**Sirt4 – NAD-dependent protein deacylase Sirt4 in Drosophila melanogaster**

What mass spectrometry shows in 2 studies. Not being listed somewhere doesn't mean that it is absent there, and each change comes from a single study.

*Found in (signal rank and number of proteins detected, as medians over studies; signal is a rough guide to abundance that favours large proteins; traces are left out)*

  prepupa; #4500 of 6900 (1 study)

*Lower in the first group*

  P. entomophila infection (16 h) vs uninfected [dissected guts of adult male Drosophila melanogaster]: 1.5-fold (n=5)
  P. entomophila infection (16 h) vs uninfected [dissected guts of adult female Drosophila melanogaster]: 1.9-fold (n=5)